**Mus musculus Cox5b (Cytochrome c oxidase subunit 5B, mitochondrial) (entries 1 to 260 of 520)**

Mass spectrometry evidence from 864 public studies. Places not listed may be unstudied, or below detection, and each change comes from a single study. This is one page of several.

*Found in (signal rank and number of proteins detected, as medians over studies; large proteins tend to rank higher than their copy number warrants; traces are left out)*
* large intestine [rank 33 of 7300 (1 study)]
* hepatoma cells [rank 40 of 8600 (1 study)]
* intestinal epithelial cells [rank 50 of 7300 (1 study)]
* small intestine [rank 46 of 6000 (2 studies, 44 to 49)]
* gonadal adipose tissue [rank 55 of 6400 (1 study)]
* colon epithelium (Mus musculus with Citrobacter rodentium) [rank 81 of 6300 (1 study)]
* adipose tissue [rank 90 of 6500 (1 study)]
* kidney tubules [rank 88 of 6100 (2 studies)]
* stomach [rank 100 of 7700 (3 studies, 34 to 220)]
* muscle-tendon junction [rank 83 of 3400 (1 study)]
* heart [rank 90 of 3400 (38 studies, middle half 49 to 130)]
* astrocytes [rank 130 of 6800 (2 studies, 30 to 240)]
* gonadal white adipocytes [rank 150 of 7600 (1 study)]
* brown adipose tissue [rank 120 of 4300 (11 studies, middle half 67 to 170)]
* gastric epithelial cells [rank 120 of 4400 (1 study)]
* pancreatic beta cells [rank 100 of 2700 (2 studies, 40 to 160)]
* microglia [rank 160 of 6100 (8 studies, middle half 120 to 790)]
* ventral tegmental area [rank 110 of 3200 (1 study)]
* cerebellum [rank 120 of 3500 (12 studies, middle half 71 to 160)]
* brain endothelial cells [rank 140 of 4300 (5 studies, 100 to 240)]
* cardiomyocytes [rank 130 of 3400 (4 studies, 90 to 200)]
* colon absorptive progenitor cells [rank 91 of 1600 (1 study)]
* mast cells [rank 190 of 6600 (1 study)]
* skeletal muscle [rank 130 of 3000 (18 studies, middle half 87 to 170)]
* hematopoietic progenitor cells [rank 190 of 6600 (1 study)]
* left ventricle [rank 160 of 4700 (6 studies, 29 to 830)]
* right ventricle [rank 160 of 4800 (4 studies, 40 to 760)]
* colon epithelial cells [rank 160 of 4700 (5 studies, 44 to 1400)]
* heart left ventricle [rank 110 of 2200 (7 studies, 14 to 590)]
* orthotopic ovarian tumor [rank 75 of 930 (1 study)]
* colon enterocytes [rank 98 of 1500 (1 study)]
* hypothalamus [rank 180 of 5000 (8 studies, middle half 170 to 250)]
* kidney [rank 180 of 4600 (27 studies, middle half 96 to 270)]
* frontal cortex [rank 180 of 4200 (3 studies, 100 to 400)]
* jejunum [rank 210 of 5400 (3 studies, 120 to 330)]
* primary hepatocytes [rank 200 of 4900 (2 studies, 12 to 400)]
* glomeruli [rank 290 of 9700 (1 study)]
* intestine [rank 230 of 6000 (4 studies, 98 to 380)]
* bone marrow-derived dendritic cells (Mus musculus with Murine coronavirus) [rank 150 of 2600 (1 study)]
* mini-oocytes [rank 230 of 6000 (1 study)]
* splenic red pulp macrophages [rank 240 of 6400 (1 study)]
* inhibitory forebrain neurons [rank 180 of 3800 (1 study)]
* cardiac outflow tract [rank 240 of 6200 (1 study)]
* kidney cortex [rank 130 of 1700 (2 studies, 80 to 170)]
* GT1-7 cells [rank 190 of 3700 (1 study)]
* colon crypt stem cells [rank 120 of 1600 (1 study)]
* extensor digitorum longus muscle [rank 180 of 3400 (2 studies, 160 to 200)]
* Purkinje cells [rank 160 of 2600 (1 study)]
* pancreatic cancer cells [rank 270 of 7100 (1 study)]
* small intestine epithelium [rank 210 of 4200 (2 studies, 70 to 350)]
* hepatocytes [rank 200 of 3900 (5 studies, 47 to 660)]
* hippocampal CA pyramidal cell layer [rank 200 of 3800 (1 study)]
* sperm [rank 220 of 4200 (3 studies, 67 to 240)]
* dentate gyrus [rank 220 of 3800 (2 studies, 180 to 260)]
* Y1 cells [rank 210 of 3400 (1 study)]
* soleus muscle [rank 190 of 2700 (9 studies, middle half 140 to 220)]
* heart infarct border zone [rank 200 of 2900 (1 study)]
* submandibular gland [rank 230 of 3900 (1 study)]
* gastrocnemius muscle [rank 180 of 2300 (8 studies, middle half 130 to 400)]
* striatum [rank 260 of 4600 (10 studies, middle half 130 to 310)]
* T-cell blasts [rank 240 of 4100 (1 study)]
* sublingual gland [rank 240 of 3900 (1 study)]
* circle of Willis [rank 250 of 4000 (1 study)]
* prefrontal cortex [rank 300 of 5600 (4 studies, 180 to 1100)]
* RIL-175 cells [rank 170 of 1900 (1 study)]
* corpus callosum [rank 290 of 5100 (2 studies, 260 to 320)]
* dorsal root ganglion [rank 360 of 7900 (3 studies, 360 to 680)]
* oocytes [rank 250 of 3600 (5 studies, 90 to 2000)]
* brain [rank 270 of 4400 (43 studies, middle half 160 to 430)]
* pelvis [rank 320 of 6100 (1 study)]
* round spermatids [rank 320 of 6100 (2 studies, 250 to 400)]
* cerebral cortex [rank 280 of 4500 (15 studies, middle half 130 to 390)]
* spleen [rank 350 of 7000 (10 studies, middle half 300 to 760)]
* colon secretory progenitor cells [rank 140 of 1100 (1 study)]
* hippocampus [rank 290 of 4100 (47 studies, middle half 180 to 490)]
* Hoxb8-derived macrophages [rank 300 of 4300 (1 study)]
* small cell lung cancer cells [rank 350 of 5700 (1 study)]
* spinal cord [rank 260 of 3300 (6 studies, 130 to 780)]
* quadriceps muscle [rank 260 of 3100 (3 studies, 130 to 390)]
* right atrium [rank 340 of 5500 (2 studies, 220 to 470)]
* muscle [rank 220 of 2200 (2 studies, 150 to 280)]
* pancreas [rank 390 of 7000 (3 studies, 350 to 570)]
* liver [rank 320 of 4500 (89 studies, middle half 160 to 550)]
* forearm bone [rank 380 of 6400 (1 study)]
* pluripotent stem cells [rank 400 of 7000 (1 study)]
* peritoneal exudate cells [rank 340 of 4700 (1 study)]
* thymus [rank 430 of 7800 (3 studies, 210 to 2700)]
* diaphragm [rank 380 of 6100 (1 study)]
* prostate [rank 270 of 3100 (2 studies, 170 to 380)]
* bone marrow neutrophils [rank 300 of 3700 (2 studies, 130 to 480)]
* primary myoblasts [rank 360 of 5000 (2 studies, 320 to 400)]
* cortico-hippocampal neurons [rank 320 of 3800 (1 study)]
* skin [rank 360 of 5100 (2 studies, 360 to 380)]
* olfactory bulb [rank 370 of 5200 (2 studies, 130 to 610)]
* cecum [rank 340 of 4200 (1 study)]
* dentate gyrus granule cell layer [rank 320 of 3700 (1 study)]
* left atrium [rank 380 of 5300 (2 studies, 190 to 580)]
* abscess interface (Mus musculus with Staphylococcus aureus) [rank 260 of 2200 (1 study)]
* bone marrow [rank 380 of 4400 (4 studies, 220 to 560)]
* fetal liver HSPCs [rank 350 of 3800 (1 study)]
* femur [rank 350 of 3700 (2 studies, 340 to 360)]
* kidney abscess (Mus musculus with Staphylococcus aureus) [rank 260 of 2100 (1 study)]
* osteoclasts [rank 340 of 3400 (1 study)]
* subcutaneous white adipose tissue [rank 460 of 6100 (3 studies, 55 to 1100)]
* peritoneal macrophages [rank 490 of 6800 (1 study)]
* pancreatic islets [rank 440 of 5500 (7 studies, 270 to 3000)]
* ileum [rank 240 of 1600 (3 studies, 180 to 810)]
* hematopoietic stem cells [rank 420 of 4900 (2 studies, 240 to 600)]
* IMG microglial cells [rank 530 of 7700 (2 studies, 490 to 560)]
* renal proximal tubule cells [rank 280 of 2000 (1 study)]
* C2C12 myotubes [rank 370 of 3700 (4 studies, 220 to 1200)]
* MIN6 cells [rank 460 of 5600 (2 studies, 430 to 490)]
* kidney (Mus musculus with Mouse kidney parvovirus) [rank 280 of 2100 (1 study)]
* proximal colon [rank 480 of 5900 (1 study)]
* intestinal organoids [rank 420 of 4600 (3 studies, 71 to 720)]
* ileum (Mus musculus with Schistosoma mansoni) [rank 210 of 1100 (1 study)]
* liver sinusoidal endothelial cells [rank 520 of 6500 (1 study)]
* neuroblastoma tumor [rank 580 of 8200 (2 studies, 440 to 720)]
* cortical neurons [rank 460 of 5200 (8 studies, middle half 290 to 750)]
* Hoxb8 progenitor cells [rank 460 of 4800 (1 study)]
* Neuro-2a cells [rank 480 of 5200 (4 studies, 200 to 1800)]
* Renca cells [rank 200 of 920 (1 study)]
* granulosa cells [rank 380 of 3200 (1 study)]
* aorta [rank 400 of 3600 (5 studies, 110 to 490)]
* peritoneal mast cells [rank 460 of 4700 (1 study)]
* tibialis anterior muscle [rank 300 of 1900 (4 studies, 200 to 480)]
* full-grown oocytes [rank 390 of 3200 (2 studies, 370 to 400)]
* glomerulus [rank 450 of 4200 (5 studies, 230 to 610)]
* thalamus [rank 500 of 5200 (2 studies, 430 to 560)]
* neural retina [rank 550 of 6200 (2 studies, 430 to 670)]
* subcutaneous adipose tissue [rank 550 of 6200 (2 studies, 440 to 660)]
* preosteoclasts [rank 520 of 5600 (1 study)]
* distal colon [rank 540 of 6000 (1 study)]
* colon tuft cells [rank 200 of 830 (1 study)]
* cecal submucosal edema [rank 320 of 2100 (1 study)]
* motor cortex [rank 320 of 2100 (1 study)]
* hippocampal neurons [rank 610 of 7300 (2 studies, 310 to 920)]
* flexor digitorum brevis muscle [rank 290 of 1700 (1 study)]
* calvaria [rank 490 of 4600 (1 study)]
* bone marrow monocytes [rank 470 of 4100 (1 study)]
* spinal cord stem cell cultures [rank 640 of 7700 (1 study)]
* mIMCD-3 cells [rank 530 of 5100 (2 studies, 160 to 890)]
* testis [rank 570 of 5900 (7 studies, 93 to 4500)]
* Hepa 1-6 cells [rank 590 of 6100 (2 studies, 170 to 1000)]
* type II pneumocytes [rank 300 of 1600 (1 study)]
* calvarial osteoblasts [rank 530 of 4800 (1 study)]
* bEnd.3 cells [rank 560 of 5300 (2 studies, 500 to 620)]
* trachea [rank 280 of 1300 (1 study)]
* colonic mucus [rank 300 of 1500 (1 study)]
* intestinal juice [rank 150 of 360 (1 study)]
* γδT17 cells [rank 610 of 6100 (1 study)]
* epididymal white adipose tissue [rank 540 of 4600 (4 studies, 260 to 680)]
* preMegE bone marrow progenitors [rank 520 of 4200 (1 study)]
* cortex [rank 400 of 2500 (5 studies, 30 to 490)]
* visceral adipose tissue [rank 640 of 6300 (2 studies, 440 to 840)]
* kidney glomerulus [rank 760 of 8800 (1 study)]
* preCFU-E bone marrow progenitors [rank 550 of 4400 (1 study)]
* embryonic cerebral cortex [rank 640 of 6200 (2 studies, 390 to 900)]
* bone marrow-derived dendritic cells [rank 450 of 2900 (2 studies, 130 to 760)]
* ovary [rank 700 of 6900 (2 studies, 76 to 1300)]
* RAW264.7 cells [rank 590 of 4900 (5 studies, 410 to 1100)]
* pancreatic epithelial cells [rank 630 of 5400 (1 study)]
* bone marrow-derived macrophages (Mus musculus with Mycobacterium avium) [rank 400 of 2100 (1 study)]
* cortical cultures (Mus musculus with Human alphaherpesvirus 1) [rank 560 of 4100 (1 study)]
* intestinal crypts [rank 550 of 3800 (2 studies, 300 to 800)]
* Paneth cells [rank 610 of 4600 (1 study)]
* Paneth cells (Mus musculus with Salmonella enterica) [rank 610 of 4600 (1 study)]
* blood progenitor cells [rank 820 of 8300 (1 study)]
* BMA3.1A7 cells [rank 680 of 5500 (1 study)]
* mixed forebrain culture [rank 530 of 3300 (1 study)]
* colon (Mus musculus with Citrobacter rodentium) [rank 630 of 4700 (1 study)]
* AML cells [rank 700 of 5600 (1 study)]
* MutuDC cells [rank 760 of 6400 (1 study)]
* lung [rank 710 of 5700 (19 studies, middle half 340 to 950)]
* cortical cultures [rank 620 of 4200 (1 study)]
* somatosensory cortex [rank 150 of 250 (1 study)]
* kidney medullary cells [rank 630 of 4200 (1 study)]
* bone marrow inflammatory monocytes [rank 820 of 6700 (1 study)]
* MII oocytes [rank 720 of 5200 (3 studies, 600 to 970)]
* AML12 cells [rank 750 of 5600 (2 studies, 690 to 810)]
* leukemia stem cells [rank 780 of 6100 (2 studies, 480 to 1100)]
* nucleus accumbens [rank 440 of 1900 (3 studies, 120 to 2200)]
* Hoxb8-derived neutrophils [rank 640 of 3900 (1 study)]
* paw skin [rank 850 of 6900 (2 studies, 810 to 880)]
* retina [rank 560 of 3100 (15 studies, middle half 340 to 800)]
* cortical projection neurons [rank 400 of 1400 (1 study)]
* CD8+ T cells [rank 850 of 6500 (14 studies, middle half 450 to 920)]
* intestinal villus [rank 340 of 1000 (1 study)]
* tendon [rank 580 of 3000 (2 studies, 290 to 860)]
* T cells [rank 760 of 5100 (4 studies, 490 to 1900)]
* BV-2 cells [rank 830 of 6000 (5 studies, 350 to 1100)]
* morula [rank 700 of 4300 (2 studies, 98 to 1300)]
* sciatic nerve [rank 880 of 6700 (4 studies, 160 to 990)]
* embryonic fibroblasts [rank 780 of 5300 (24 studies, middle half 540 to 1300)]
* rectus femoris muscle [rank 560 of 2700 (1 study)]
* marginal zone B cells [rank 760 of 4900 (1 study)]
* splenic marginal zone B cells [rank 770 of 4900 (1 study)]
* alveolar type 2 cells [rank 670 of 3700 (1 study)]
* muscle stem cells [rank 850 of 5900 (2 studies, 210 to 1500)]
* triceps brachii muscle [rank 500 of 2000 (1 study)]
* LM3 cells [rank 850 of 5800 (1 study)]
* lung adenocarcinoma cells [rank 840 of 5500 (1 study)]
* intestinal smooth muscle [rank 350 of 960 (1 study)]
* CD4+ T cells [rank 890 of 6100 (9 studies, middle half 390 to 1100)]
* 2-cell embryo [rank 540 of 2200 (1 study)]
* skin fibroblasts [rank 850 of 5400 (1 study)]
* LSK hematopoietic stem and progenitor cells [rank 450 of 1500 (1 study)]
* spermatocytes [rank 970 of 7000 (1 study)]
* E0771 cells [rank 910 of 6000 (1 study)]
* spermatogonia [rank 910 of 5900 (2 studies, 720 to 1100)]
* EpH4 cells [rank 500 of 1800 (1 study)]
* Ba/F3 cells [rank 840 of 4900 (3 studies, 760 to 1300)]
* Hoxb8-FL cells [rank 620 of 2600 (1 study)]
* late 2-cell embryo [rank 900 of 5200 (2 studies, 670 to 1100)]
* immortalized bone marrow-derived macrophages [rank 830 of 4400 (5 studies, 330 to 1600)]
* medial forebrain bundle [rank 490 of 1500 (1 study)]
* pancreatic cancer organoids [rank 910 of 5100 (1 study)]
* embryonic stem cells [rank 910 of 5000 (25 studies, middle half 790 to 1300)]
* cultured hippocampal neurons [rank 880 of 4400 (1 study)]
* late 1-cell embryo [rank 950 of 5200 (2 studies, 720 to 1200)]
* 3T3-L1 adipocytes [rank 620 of 2200 (1 study)]
* colon [rank 820 of 3700 (10 studies, middle half 310 to 1400)]
* brainstem [rank 780 of 3300 (1 study)]
* embryonic heart ventricle [rank 300 of 500 (1 study)]
* activated B cells [rank 1200 of 7800 (2 studies, 1100 to 1300)]
* back skin [rank 820 of 3600 (1 study)]
* spinal cord macrophages [rank 1300 of 8400 (1 study)]
* fibroblasts [rank 960 of 4800 (1 study)]
* 4-cell embryo [rank 840 of 3600 (2 studies, 590 to 1100)]
* skeletal muscle fibers [rank 570 of 1700 (2 studies, 190 to 960)]
* ventral mesencephalon [rank 540 of 1500 (1 study)]
* ear dermis [rank 640 of 2000 (1 study)]
* tenocytes [rank 1200 of 6200 (1 study)]
* alveolar macrophages [rank 940 of 4000 (1 study)]
* lung tumor [rank 1100 of 5000 (2 studies, 890 to 1200)]
* bone marrow pro/pre-B cells [rank 970 of 4200 (1 study)]
* caudate putamen [rank 580 of 1500 (1 study)]
* embryo [rank 1100 of 5400 (2 studies, 840 to 1400)]
* cortical GFP-negative cells [rank 980 of 3900 (2 studies, 940 to 1000)]
* aortic arch [rank 700 of 1900 (2 studies, 510 to 880)]
* bone marrow-derived macrophages [rank 940 of 3600 (13 studies, middle half 410 to 1300)]
* activated splenocytes [rank 1100 of 5000 (1 study)]
* germinal vesicle oocytes [rank 990 of 3800 (2 studies, 950 to 1000)]
* primary neurons [rank 1200 of 5000 (2 studies, 540 to 1800)]
* cytotoxic T cells [rank 1300 of 6600 (5 studies, 1000 to 3100)]
* spleen T cells [rank 950 of 3300 (1 study)]
* pre-B cells [rank 920 of 3000 (2 studies, 900 to 930)]
* forebrain [rank 1200 of 4700 (2 studies, 600 to 1700)]
* naive CD4+ T cells [rank 820 of 2300 (2 studies, 650 to 980)]
* Th2 cells [rank 1500 of 7200 (2 studies, 1200 to 1700)]
* reprogrammed hepatocytes [rank 1100 of 3800 (1 study)]
* MEF cells [rank 1300 of 5100 (1 study)]
* podocytes [rank 1300 of 5500 (2 studies, 1100 to 1500)]
* neural stem cells [rank 1100 of 3600 (4 studies, 700 to 3400)]
* back skin dermis [rank 770 of 1900 (1 study)]
* 1-cell embryo [rank 800 of 2000 (2 studies, 550 to 1100)]
* pulmonary artery smooth muscle cells [rank 850 of 2200 (1 study)]
* lung fibroblasts [rank 1500 of 7100 (1 study)]
* pericytes [rank 1300 of 5000 (1 study)]
* Th17 cells [rank 1200 of 4600 (2 studies, 990 to 1500)]